**Saccharomyces cerevisiae [Pyruvate dehydrogenase (acetyl-transferring)] kinase 1, mitochondrial (PKP1) [P40530]**

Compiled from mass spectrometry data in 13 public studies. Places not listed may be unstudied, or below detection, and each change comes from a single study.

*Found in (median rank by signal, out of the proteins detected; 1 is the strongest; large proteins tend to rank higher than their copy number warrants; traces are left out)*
* cultured cells | no. 2100 of 4100 (6 studies, 2000 to 3200)
* meiotic cells | no. 1700 of 2600 (1 study)

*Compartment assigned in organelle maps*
* mitochondrion | yeast cells

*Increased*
* wild-type Saccharomyces cerevisiae cells grown in SCD medium | tunicamycin (4 h) vs untreated | 5.9x (n=4)
* wild-type Saccharomyces cerevisiae cells grown in SCD medium | tunicamycin (4 h) vs untreated, in rpn4 deletion cells | 2.7x (n=4)
* whole-cell homogenate of Saccharomyces cerevisiae (strain SSY122) cells grown in SCD medium | 2 ug/ml tunicamycin (3 h) vs untreated | quantified only in tunicamycin (n=3)
* Saccharomyces cerevisiae cells | ethanol vs glucose as carbon source, wild type | quantified only in WT ethanol (n=4)

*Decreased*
* Saccharomyces cerevisiae cells | 2 h recovery vs YPE growth, wild type | 1.7x (n=3)
* Saccharomyces cerevisiae W303-derived yeast cells | atg13 deletion vs wild type, both under nitrogen starvation | 2x (n=3)
* Saccharomyces cerevisiae W303-derived yeast cells | atg13 pho81 double deletion vs wild type, both under nitrogen starvation | 2.1x (n=3)

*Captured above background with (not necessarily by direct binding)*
* cobalt-affinity pull-downs from UV-irradiated Saccharomyces cerevisiae W303 cells | His-Hsc82 pull-down vs untagged strain pull-down | quantified only in His-Hsc82 WT (n=3)
* cobalt-affinity pull-downs from UV-irradiated Saccharomyces cerevisiae W303 cells | His-Hsp90-Bpa pull-down vs untagged strain pull-down | quantified only in Hsp90-Bpa (n=3)
* streptavidin pull-downs of desthiobiotin-labeled proteins from Saccharomyces cerevisiae cells | DestniID-Odc1 proximity labeling vs empty-vector control | quantified only in DestniID-Odc1 (n=3)